## NCU01701 – Ribitol kinase, Neurospora crassa

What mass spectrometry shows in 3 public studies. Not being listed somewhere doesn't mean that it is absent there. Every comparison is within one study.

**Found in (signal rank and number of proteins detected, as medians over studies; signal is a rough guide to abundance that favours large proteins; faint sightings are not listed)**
• conidia	#700 of 3600 (1 study)
• mycelium	#810 of 3600 (1 study)
• cultured cells	#1400 of 3200 (2 studies, 1300 to 1600)